Alpha-ketoglutarate dehydrogenase subunit 4 (MRPS36), Gallus gallus [F1N8U1]

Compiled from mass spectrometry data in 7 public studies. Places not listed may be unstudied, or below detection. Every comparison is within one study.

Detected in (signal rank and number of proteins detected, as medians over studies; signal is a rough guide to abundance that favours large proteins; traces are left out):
- midbrain | rank 1900 of 5800 (1 study)
- liver | rank 2000 of 5300 (1 study)
- DT40 cells | rank 2700 of 6100 (1 study)
- chondrogenic micromass culture | rank 3100 of 5900 (1 study)
- bursa of Fabricius (Gallus gallus with Reticuloendotheliosis virus) | rank 3500 of 5600 (1 study)
- brain | rank 4200 of 6300 (1 study)

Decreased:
- chondrogenic micromass cultures from chicken embryonic limb bud chondroprogenitor cells; day 15 vs day 1 of chondrogenic culture: quantified only in Day 1 (n=3)
- chondrogenic micromass cultures from chicken embryonic limb bud chondroprogenitor cells; day 6 vs day 1 of chondrogenic culture: quantified only in Day 1 (n=3)

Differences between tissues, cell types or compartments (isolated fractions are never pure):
- Gallus gallus embryo cells; migrasomes (trypsin) vs cell body: 2.3x higher (n=2)